Title: transmembrane protein 30A (TMEM30A), Equus caballus

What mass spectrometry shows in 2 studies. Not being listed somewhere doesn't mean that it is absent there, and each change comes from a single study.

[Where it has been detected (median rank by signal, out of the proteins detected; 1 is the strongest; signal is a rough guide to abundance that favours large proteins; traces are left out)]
right atrium  no. 2500 of 4800 (1 study)
left atrium  no. 2800 of 4500 (1 study)
right ventricle  no. 2800 of 4600 (1 study)
superficial digital flexor tendon  no. 2800 of 4600 (1 study)
left ventricle  no. 2800 of 4500 (1 study)